## Protein composition of gluteus medius muscle from Standardbred racehorses

Percutaneous biopsies of the gluteus medius were taken from Standardbred racehorses in training. Some horses had a history of recurrent exertional rhabdomyolysis (tying-up) and others were race-trained controls, and all were sampled between episodes with no signs of muscle pain. Proteins were extracted, digested, labelled with isobaric tags and measured together in one run, so this list reflects the pooled material from all horses.

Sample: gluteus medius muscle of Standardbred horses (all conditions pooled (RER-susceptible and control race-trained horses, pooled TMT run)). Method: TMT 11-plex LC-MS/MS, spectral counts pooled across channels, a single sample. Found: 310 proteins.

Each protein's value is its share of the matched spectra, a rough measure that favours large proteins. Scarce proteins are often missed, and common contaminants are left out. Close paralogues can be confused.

Rank,Id,Description,Amount (%)
1,MYH1,Myosin-1,7.4
2,NP_001254531.1,beta-enolase,2.7
3,NP_001138725.1,"glycogen phosphorylase, muscle form",2.4
4,XP_001496245.2,"myosin regulatory light chain 2, skeletal muscle isoform",2.4
5,NP_001304187.1,"actin, alpha 1, skeletal muscle",2.1
6,MYH2,Myosin-2,2
7,XP_001502572.1,creatine kinase M-type,2
8,MB,Myoglobin,2
9,XP_023477838.1,titin isoform X1,1.9
10,NP_001157490.1,hemoglobin subunit beta,1.8
11,XP_003362760.1,fructose-bisphosphate aldolase A isoform X2,1.8
12,XP_001918374.1,"creatine kinase S-type, mitochondrial",1.7
13,NP_001153162.1,pyruvate kinase PKM isoform M1,1.5
14,XP_001502312.2,sarcoplasmic/endoplasmic reticulum calcium ATPase 1 isoform X2,1.5
15,NP_001157328.1,glyceraldehyde-3-phosphate dehydrogenase,1.4
16,XP_023505989.1,"myosin-binding protein C, fast-type",1.4
17,NP_001182454.1,"ATP synthase subunit beta, mitochondrial",1.2
18,XP_014595593.1,phosphoglucomutase-1 isoform X2,1.2
19,ALB,Albumin,1.1
20,MYH7,Myosin-7,1.1
21,XP_005612929.1,"ATP synthase subunit alpha, mitochondrial",1.1
22,NP_001138352.1,L-lactate dehydrogenase A chain,1
23,HBA,Hemoglobin subunit alpha,1
24,XP_001497522.2,triosephosphate isomerase,1
25,XP_003364171.1,tropomyosin beta chain isoform X1,0.99
26,XP_001502551.3,"aconitate hydratase, mitochondrial",0.94
27,XP_023498023.1,"myosin light chain 1/3, skeletal muscle isoform isoform X2",0.92
28,XP_001495686.1,phosphoglycerate mutase 2,0.92
29,XP_023496005.1,glycogen debranching enzyme isoform X1,0.88
30,CA3,Carbonic anhydrase 3,0.88
31,XP_001495907.2,myomesin-2 isoform X3,0.87
32,XP_005611133.1,"ATP-dependent 6-phosphofructokinase, muscle type isoform X3",0.78
33,XP_001490657.3,glucose-6-phosphate isomerase,0.76
34,XP_023489951.1,phosphoglycerate kinase 1,0.73
35,NP_001182455.1,"malate dehydrogenase, mitochondrial",0.69
36,XP_001498209.2,"NAD(P) transhydrogenase, mitochondrial isoform X1",0.69
37,XP_001491878.1,liver carboxylesterase isoform X1,0.68
38,XP_023484724.1,adenylate kinase isoenzyme 1 isoform X1,0.61
39,XP_001491279.3,ADP/ATP translocase 1,0.61
40,XP_023505642.1,isocitrate dehydrogenase,0.59
41,XP_001504470.1,calsequestrin-1,0.57
42,XP_005612654.1,"myosin regulatory light chain 2, ventricular/cardiac muscle isoform",0.55
43,NP_001182444.1,"citrate synthase, mitochondrial",0.54
44,XP_001495425.1,glutathione S-transferase Mu 1 isoform X3,0.54
45,XP_001498993.3,"cytochrome b-c1 complex subunit 1, mitochondrial isoform X2",0.52
46,XP_001504291.1,glycerol-3-phosphate dehydrogenase,0.52
47,XP_023495408.1,filamin-C isoform X1,0.5
48,XP_023471937.1,tropomyosin alpha-1 chain isoform X5,0.49
49,XP_014585229.2,"troponin T, fast skeletal muscle isoform X4",0.49
50,NP_001157341.1,alpha-actinin-3,0.47
51,XP_001504811.1,"very long-chain specific acyl-CoA dehydrogenase, mitochondrial isoform X6",0.45
52,XP_023478641.1,nebulin isoform X1,0.45
53,XP_001495474.1,"aspartate aminotransferase, mitochondrial",0.43
54,XP_005612838.2,myomesin-1 isoform X4,0.43
55,XP_023478892.1,calcium-binding mitochondrial carrier protein Aralar1 isoform X1,0.43
56,XP_001502833.1,"trifunctional enzyme subunit alpha, mitochondrial",0.42
57,XP_001496666.1,"2-oxoglutarate dehydrogenase, mitochondrial isoform X3",0.42
58,XP_005599487.1,voltage-dependent anion-selective channel protein 1,0.4
59,XP_023488574.1,immunoglobulin-like and fibronectin type III domain-containing protein 1,0.38
60,XP_023505430.1,ryanodine receptor 1 isoform X1,0.38
61,XP_005606603.1,"myosin-binding protein C, slow-type isoform X2",0.36
62,XP_005601756.1,"NADH-ubiquinone oxidoreductase 75 kDa subunit, mitochondrial isoform X2",0.36
63,XP_001496591.1,"ATP synthase subunit d, mitochondrial isoform X2",0.36
64,XP_001495771.1,"fructose-1,6-bisphosphatase isozyme 2",0.36
65,XP_001499173.3,alpha-2-macroglobulin,0.35
66,XP_001499481.3,sarcalumenin isoform X2,0.35
67,XP_023478459.1,myc box-dependent-interacting protein 1 isoform X15,0.33
68,XP_001501829.1,alpha-crystallin B chain,0.33
69,XP_005598405.1,"NADH dehydrogenase [ubiquinone] flavoprotein 1, mitochondrial",0.33
70,XP_001494315.1,"malate dehydrogenase, cytoplasmic",0.31
71,XP_001501094.1,"aspartate aminotransferase, cytoplasmic",0.29
72,XP_001494431.1,"cytochrome b-c1 complex subunit 2, mitochondrial",0.29
73,XP_023490077.1,four and a half LIM domains protein 1 isoform X3,0.29
74,XP_001915132.2,elongation factor 2,0.29
75,XP_001500888.1,C-_U-editing enzyme APOBEC-2,0.29
76,XP_001501871.2,"dihydrolipoyllysine-residue acetyltransferase component of pyruvate dehydrogenase complex, mitochondrial",0.28
77,XP_023510436.1,"troponin I, fast skeletal muscle",0.28
78,XP_001489101.1,"pyruvate dehydrogenase E1 component subunit beta, mitochondrial",0.28
79,NP_001243852.1,heat shock 70kDa protein 1A,0.28
80,XP_001494216.1,UTP--glucose-1-phosphate uridylyltransferase isoform X3,0.28
81,XP_014590440.2,"succinate dehydrogenase [ubiquinone] flavoprotein subunit, mitochondrial isoform X1",0.26
82,XP_023502748.1,alpha-actinin-2 isoform X1,0.26
83,XP_005599348.1,myozenin-3,0.26
84,XP_023504444.1,LIM domain-binding protein 3 isoform X1,0.26
85,XP_001496882.1,peroxiredoxin-6,0.26
86,XP_001503948.1,myozenin-1,0.26
87,NP_001296201.1,"3-ketoacyl-CoA thiolase, mitochondrial",0.24
88,CYCS,Cytochrome c,0.24
89,NP_001157294.1,protein-arginine deiminase type-2,0.24
90,XP_001917964.1,"ATP synthase F(0) complex subunit B1, mitochondrial",0.24
91,XP_005611649.1,apolipoprotein A-I,0.24
92,XP_023505217.1,"cytochrome b-c1 complex subunit Rieske, mitochondrial",0.24
93,XP_001495448.1,protein/nucleic acid deglycase DJ-1 isoform X3,0.23
94,NP_001075234.1,sarcoplasmic/endoplasmic reticulum calcium ATPase 2,0.23
95,XP_023482281.1,alpha-enolase isoform X1,0.23
96,XP_001492207.2,"pyruvate dehydrogenase E1 component subunit alpha, somatic form, mitochondrial",0.23
97,XP_001490027.4,succinate--CoA ligase,0.23
98,XP_001500321.1,myosin light chain 3,0.23
99,XP_001504022.1,voltage-dependent anion-selective channel protein 2,0.23
100,XP_001497214.1,"ATP synthase subunit O, mitochondrial",0.23
101,XP_001497790.1,kelch-like protein 41,0.21
102,XP_001917628.3,"troponin C, skeletal muscle isoform X1",0.21
103,XP_001499911.3,"ATP synthase subunit gamma, mitochondrial isoform X3",0.21
104,XP_001504195.1,fructose-bisphosphate aldolase C,0.21
105,XP_023478052.1,"60 kDa heat shock protein, mitochondrial",0.21
106,XP_023493212.1,"cytochrome c oxidase subunit 4 isoform 1, mitochondrial",0.19
107,XP_023489578.1,dystrophin isoform X11,0.19
108,XP_023488568.1,"fumarate hydratase, mitochondrial",0.19
109,XP_005605010.1,retinal dehydrogenase 1,0.19
110,XP_001488221.3,"phosphorylase b kinase regulatory subunit alpha, skeletal muscle isoform isoform X1",0.19
111,XP_001917814.3,AMP deaminase 1,0.19
112,XP_001494651.1,"NADH dehydrogenase [ubiquinone] 1 alpha subcomplex subunit 9, mitochondrial",0.19
113,XP_001504800.1,mitochondrial 2-oxoglutarate/malate carrier protein isoform X2,0.19
114,XP_001492435.1,cytochrome c oxidase subunit 6B1,0.19
115,XP_023482695.1,elongation factor 1-alpha 2,0.19
116,HSP90AA1,Heat shock protein HSP 90-alpha,0.19
117,XP_001500629.1,"NADH dehydrogenase [ubiquinone] 1 alpha subcomplex subunit 10, mitochondrial isoform X1",0.17
118,XP_014586539.1,MICOS complex subunit MIC60 isoform X5,0.17
119,XP_001490739.1,phosphatidylethanolamine-binding protein 1,0.17
120,XP_023483487.1,alpha-1-antiproteinase 2 isoform X1,0.17
121,XP_001495357.1,3-hydroxyacyl-CoA dehydrogenase type-2 isoform X2,0.17
122,NP_001075257.1,band 3 anion transport protein,0.17
123,XP_023509208.1,"cytochrome c oxidase subunit 5A, mitochondrial",0.17
124,XP_023473155.1,annexin A6 isoform X1,0.17
125,NP_001116852.2,annexin A2,0.17
126,XP_001497635.4,succinate--CoA ligase,0.17
127,XP_023484338.1,adenylosuccinate synthetase isozyme 1,0.17
128,XP_023500356.1,complement C3-like,0.16
129,XP_023492388.1,annexin A5 isoform X1,0.16
130,XP_023485358.1,transitional endoplasmic reticulum ATPase,0.16
131,XP_023508742.1,"electron transfer flavoprotein subunit alpha, mitochondrial",0.16
132,XP_001492052.2,desmin,0.16
133,XP_023492531.1,"hydroxyacyl-coenzyme A dehydrogenase, mitochondrial",0.16
134,XP_001491322.2,"NADH dehydrogenase [ubiquinone] iron-sulfur protein 3, mitochondrial isoform X1",0.16
135,XP_023485233.1,tubulin beta-4B chain,0.16
136,XP_001504528.1,heat shock protein beta-1,0.16
137,XP_001491960.2,tubulin alpha-4A chain,0.14
138,XP_001503839.3,"NADH dehydrogenase [ubiquinone] iron-sulfur protein 7, mitochondrial",0.14
139,XP_023501083.1,peroxiredoxin-2 isoform X1,0.14
140,XP_014593950.1,liver carboxylesterase,0.14
141,XP_001503800.1,"adenylate kinase 2, mitochondrial isoform X1",0.14
142,XP_001916014.1,heat shock protein beta-6,0.14
143,XP_023488108.1,rab GDP dissociation inhibitor beta isoform X1,0.14
144,XP_023495051.1,cytochrome c oxidase subunit NDUFA4,0.14
145,XP_023503887.1,immunoglobulin lambda-1 light chain,0.14
146,XP_001918034.2,electron transfer flavoprotein subunit beta,0.14
147,XP_023505076.1,"cytochrome c1, heme protein, mitochondrial",0.14
148,XP_023487017.1,"phosphate carrier protein, mitochondrial isoform X1",0.14
149,XP_001495376.1,glutathione S-transferase Mu 1,0.12
150,XP_023492168.1,"enoyl-CoA hydratase, mitochondrial",0.12
151,XP_005600162.3,serine/threonine-protein phosphatase PP1-beta catalytic subunit,0.12
152,XP_014586147.1,myotilin isoform X1,0.12
153,XP_001496180.3,tropomyosin alpha-3 chain isoform X4,0.12
154,XP_001917052.1,tropomodulin-4 isoform X1,0.12
155,XP_023507318.1,alpha-1B-glycoprotein,0.12
156,XP_023489912.1,ubiquitin-like modifier-activating enzyme 1,0.12
157,XP_023472328.1,glycerol-3-phosphate phosphatase,0.12
158,XP_005599868.1,"cytochrome c oxidase subunit 5B, mitochondrial",0.12
159,XP_001504337.1,14-3-3 protein epsilon isoform X1,0.12
160,XP_001491142.3,long-chain-fatty-acid--CoA ligase 1 isoform X2,0.12
161,XP_001501633.1,carboxymethylenebutenolidase homolog,0.12
162,XP_023492812.1,"ubiquinone biosynthesis protein COQ9, mitochondrial isoform X1",0.1
163,XP_001490464.1,cytochrome b-c1 complex subunit 7,0.1
164,XP_001496310.3,serine/threonine-protein phosphatase 2A 65 kDa regulatory subunit A alpha isoform,0.1
165,XP_001498156.1,glutathione S-transferase P,0.1
166,XP_001502907.1,"ATP synthase subunit g, mitochondrial",0.1
167,XP_005596245.1,calpain small subunit 1 isoform X2,0.1
168,XP_014583788.1,profilin-1,0.1
169,XP_023483880.1,"dihydrolipoyllysine-residue succinyltransferase component of 2-oxoglutarate dehydrogenase complex, mitochondrial isoform X1",0.1
170,NP_001288079.1,"dihydrolipoyl dehydrogenase, mitochondrial",0.1
171,XP_023510076.1,"peroxiredoxin-5, mitochondrial",0.1
172,XP_001489400.1,vitamin D-binding protein,0.1
173,NP_001296224.1,NADH dehydrogenase [ubiquinone] 1 alpha subcomplex subunit 5,0.1
174,SOD2,"Superoxide dismutase [Mn], mitochondrial",0.1
175,XP_005612652.2,"aldehyde dehydrogenase, mitochondrial",0.1
176,ACTB,"Actin, cytoplasmic 1",0.1
177,XP_014593588.1,"troponin I, slow skeletal muscle",0.1
178,NP_001157295.1,"succinate dehydrogenase [ubiquinone] iron-sulfur subunit, mitochondrial",0.1
179,XP_001915191.1,"apoptosis-inducing factor 1, mitochondrial isoform X1",0.1
180,XP_001503853.1,"NADH dehydrogenase [ubiquinone] iron-sulfur protein 2, mitochondrial",0.1
181,XP_023488401.1,"atypical kinase COQ8A, mitochondrial",0.1
182,XP_023493482.1,PDZ and LIM domain protein 5 isoform X9,0.1
183,PGFS,Aldo-keto reductase family 1 member C23-like protein,0.1
184,XP_001494388.2,histone H2B type 2-E,0.1
185,XP_001502441.1,prohibitin,0.087
186,NP_001157356.1,"stress-70 protein, mitochondrial",0.087
187,NP_001159951.1,glutathione peroxidase 1,0.087
188,MT-CO2,Cytochrome c oxidase subunit 2,0.087
189,XP_001490218.2,"ubiquinone biosynthesis monooxygenase COQ6, mitochondrial",0.087
190,XP_001495144.1,"cytochrome b-c1 complex subunit 6, mitochondrial isoform X2",0.087
191,XP_023473474.1,cytochrome b-c1 complex subunit 8,0.087
192,XP_001505187.2,purine nucleoside phosphorylase,0.087
193,XP_001918010.2,mimecan isoform X1,0.087
194,XP_014588510.2,vinculin isoform X1,0.087
195,XP_023499728.1,cullin-associated NEDD8-dissociated protein 1 isoform X1,0.087
196,XP_023502124.1,"ATP synthase subunit delta, mitochondrial",0.087
197,XP_023508421.1,puromycin-sensitive aminopeptidase isoform X1,0.087
198,XP_001499464.1,T-complex protein 1 subunit zeta,0.087
199,XP_023502789.1,"short-chain specific acyl-CoA dehydrogenase, mitochondrial",0.087
200,HSPA8,Heat shock cognate 71 kDa protein,0.087
201,NP_001157297.1,phosphorylase b kinase regulatory subunit beta,0.087
202,XP_023487015.1,myosin-9,0.087
203,NP_001157357.1,"fatty acid-binding protein, heart",0.087
204,NP_001191672.1,nucleoside diphosphate kinase B,0.087
205,XP_001491244.3,cytoplasmic dynein 1 heavy chain 1,0.087
206,XP_001497860.1,haptoglobin,0.087
207,XP_001497915.1,prohibitin-2,0.087
208,XP_023475703.1,cullin-associated NEDD8-dissociated protein 2,0.087
209,XP_023505776.1,EH domain-containing protein 2,0.087
210,XP_001916291.1,cAMP-dependent protein kinase type II-alpha regulatory subunit,0.087
211,XP_023486034.1,"ES1 protein homolog, mitochondrial isoform X1",0.087
212,XP_001502276.1,"elongation factor Tu, mitochondrial",0.087
213,XP_001500782.3,aldose reductase,0.087
214,NP_001138583.1,L-lactate dehydrogenase B chain,0.087
215,XP_001500331.1,"NADH dehydrogenase [ubiquinone] 1 beta subcomplex subunit 8, mitochondrial",0.069
216,XP_023505049.1,alanine aminotransferase 1 isoform X1,0.069
217,XP_023488891.1,laforin isoform X1,0.069
218,XP_023481325.1,NADH dehydrogenase [ubiquinone] 1 alpha subcomplex subunit 13,0.069
219,XP_023511322.1,protein NipSnap homolog 2 isoform X1,0.069
220,XP_023483835.1,acyl-coenzyme A thioesterase 1,0.069
221,XP_023472883.1,PDZ and LIM domain protein 7 isoform X2,0.069
222,XP_014596933.2,NADH dehydrogenase [ubiquinone] 1 beta subcomplex subunit 7 isoform X2,0.069
223,XP_001501844.1,"NADH dehydrogenase [ubiquinone] iron-sulfur protein 6, mitochondrial",0.069
224,XP_001500382.1,"cytochrome c oxidase subunit 6A2, mitochondrial",0.069
225,XP_023503222.1,"NADH dehydrogenase [ubiquinone] flavoprotein 2, mitochondrial",0.069
226,XP_001499672.2,trimeric intracellular cation channel type A,0.069
227,XP_001499403.1,obg-like ATPase 1 isoform X1,0.069
228,XP_023504924.1,plectin isoform X1,0.069
229,XP_001498459.1,26S proteasome regulatory subunit 6B,0.069
230,XP_001490246.1,S-formylglutathione hydrolase isoform X1,0.069
231,XP_001488540.2,carbonic anhydrase 2,0.069
232,XP_005602976.1,mannose-6-phosphate isomerase isoform X1,0.069
233,XP_001504901.1,myosin-8,0.069
234,XP_005597841.2,myosin-13,0.069
235,XP_023498021.1,"myosin light chain 1/3, skeletal muscle isoform isoform X1",0.069
236,XP_023472338.1,"enoyl-CoA delta isomerase 1, mitochondrial isoform X1",0.069
237,XP_001914932.3,tripartite motif-containing protein 72,0.069
238,XP_005601929.1,alpha-2-HS-glycoprotein,0.069
239,XP_001497474.2,"medium-chain specific acyl-CoA dehydrogenase, mitochondrial isoform X2",0.069
240,XP_023486520.1,PDZ and LIM domain protein 3 isoform X1,0.069
241,XP_023484870.1,carnitine O-acetyltransferase isoform X1,0.069
242,XP_023478057.1,"10 kDa heat shock protein, mitochondrial isoform X2",0.069
243,XP_005603680.2,uncharacterized protein LOC100054236,0.069
244,XP_001499924.1,"3-hydroxyisobutyrate dehydrogenase, mitochondrial isoform X1",0.069
245,XP_001498096.2,eukaryotic initiation factor 4A-II,0.069
246,XP_001495453.3,protein-L-isoaspartate(D-aspartate) O-methyltransferase isoform X2,0.069
247,XP_023481725.1,"glycogen phosphorylase, brain form isoform X1",0.069
248,NP_001075249.1,lumican precursor,0.069
249,NP_001119597.2,"glycogen [starch] synthase, muscle",0.069
250,XP_001488605.1,carbonic anhydrase 1,0.069
251,XP_001490049.1,prostaglandin reductase 2 isoform X1,0.069
252,XP_001495558.1,"NADH dehydrogenase [ubiquinone] 1 beta subcomplex subunit 5, mitochondrial",0.069
253,XP_001498007.1,NADH dehydrogenase [ubiquinone] 1 beta subcomplex subunit 10,0.069
254,XP_001915309.1,prolargin,0.069
255,XP_001498078.3,flavin reductase (NADPH),0.069
256,XP_001498182.1,NADH dehydrogenase [ubiquinone] 1 beta subcomplex subunit 9,0.069
257,XP_001499181.2,"C-1-tetrahydrofolate synthase, cytoplasmic",0.069
258,XP_001500539.3,NADH dehydrogenase [ubiquinone] 1 alpha subcomplex subunit 6,0.069
259,XP_001500896.3,calmodulin-3,0.069
260,XP_001503846.1,apolipoprotein A-II,0.069
261,XP_001503911.2,annexin A7 isoform X2,0.069
262,XP_001504210.2,NADH dehydrogenase [ubiquinone] 1 alpha subcomplex subunit 2,0.069
263,XP_001488204.1,histone H2A type 2-A,0.069
264,XP_023506278.1,"troponin T, slow skeletal muscle isoform X1",0.069
265,XP_001914753.3,catalase isoform X1,0.052
266,XP_001502392.1,phosphoethanolamine/phosphocholine phosphatase isoform X4,0.052
267,XP_001500364.1,NAD(P)H-hydrate epimerase,0.052
268,XP_001497971.1,trifunctional purine biosynthetic protein adenosine-3,0.052
269,XP_023500514.1,"acetyl-CoA acetyltransferase, mitochondrial",0.052
270,XP_001918227.2,"trifunctional enzyme subunit beta, mitochondrial",0.052
271,XP_023474044.1,obscurin isoform X1,0.052
272,XP_023500531.1,radixin isoform X1,0.052
273,XP_001496876.3,reticulon-4 isoform X4,0.052
274,XP_023493276.1,adenine phosphoribosyltransferase isoform X1,0.052
275,XP_023487326.1,"carnitine O-palmitoyltransferase 1, muscle isoform isoform X4",0.052
276,XP_023485423.1,"histidine triad nucleotide-binding protein 2, mitochondrial",0.052
277,XP_023477515.1,importin-5 isoform X1,0.052
278,XP_023471886.1,"acyl carrier protein, mitochondrial isoform X1",0.052
279,XP_005607860.2,fibrinogen alpha chain,0.052
280,XP_014589095.2,"cytochrome c oxidase subunit 7A1, mitochondrial",0.052
281,XP_014588714.1,myopalladin isoform X1,0.052
282,XP_014586591.1,annexin A4,0.052
283,XP_014585741.1,"acylpyruvase FAHD1, mitochondrial",0.052
284,XP_005611536.1,MICOS complex subunit MIC13,0.052
285,XP_005610417.1,glutathione S-transferase Mu 3,0.052
286,XP_001497480.1,"delta(3,5)-Delta(2,4)-dienoyl-CoA isomerase, mitochondrial",0.052
287,XP_023488305.1,epoxide hydrolase 1,0.052
288,XP_001493320.1,"troponin C, slow skeletal and cardiac muscles",0.052
289,XP_005613092.1,"fatty acid-binding protein, adipocyte",0.052
290,TF,Serotransferrin,0.052
291,XP_001492054.1,cytochrome c oxidase subunit 6C,0.052
292,XP_001493403.2,"phosphorylase b kinase gamma catalytic chain, skeletal muscle/heart isoform isoform X1",0.052
293,XP_001497133.1,isocitrate dehydrogenase,0.052
294,XP_001503324.1,calpain-3 isoform X1,0.052
295,XP_001504442.1,GTP-binding protein SAR1b,0.052
296,XP_005603491.1,cofilin-2 isoform X2,0.052
297,XP_005605656.2,talin-1 isoform X3,0.052
298,XP_005608136.1,myosin-binding protein H,0.052
299,XP_014585100.2,neuroblast differentiation-associated protein AHNAK isoform X1,0.052
300,XP_001490892.4,prothrombin,0.052
301,XP_014595871.2,collagen alpha-3(VI) chain isoform X3,0.052
302,XP_023487475.1,sorting and assembly machinery component 50 homolog,0.052
303,XP_023501049.1,synaptopodin 2-like protein isoform X1,0.052
304,XP_023502117.1,guanidinoacetate N-methyltransferase isoform X1,0.052
305,XP_023510047.1,O-acetyl-ADP-ribose deacetylase MACROD1 isoform X1,0.052
306,XP_001492044.1,heat shock 70 kDa protein 1-like,0.052
307,XP_023511181.1,14-3-3 protein gamma,0.052
308,NP_001092265.1,basigin precursor,0.052
309,XP_001488771.3,"tryptophan--tRNA ligase, cytoplasmic",0.052
310,XP_023501418.1,NADH dehydrogenase [ubiquinone] 1 subunit C2,0.052

Fast-twitch myosin heavy chain MYH1 leads the list, with MYH2 and the slow isoform MYH7 further down, and glycolytic enzymes such as beta-enolase, glycogen phosphorylase and aldolase are prominent, in keeping with a locomotor muscle rich in fast fibres. Creatine kinase, myoglobin and mitochondrial ATP synthase subunits point to the muscle's energy-buffering and oxidative capacity. Hemoglobin, albumin, apolipoprotein A-II and fibrinogen come from blood held in the biopsy tissue. Values are each protein's share of the spectra counted across the pooled run, not absolute protein amounts.